**Cathepsin Z (CTSZ), Chlorocebus sabaeus**

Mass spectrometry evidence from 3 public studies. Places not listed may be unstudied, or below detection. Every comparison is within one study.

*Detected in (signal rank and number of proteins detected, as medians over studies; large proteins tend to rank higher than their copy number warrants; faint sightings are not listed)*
- Vero E6 cells (Chlorocebus sabaeus with Severe acute respiratory syndrome coronavirus 2)  rank 2000 of 5300 (2 studies, 1700 to 2300)
- COS-7 cells  rank 3800 of 7900 (1 study)

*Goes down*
- SARS-CoV-2 infection (24 h) vs mock [Vero E6 African green monkey kidney cells]: 1.4× (n=3)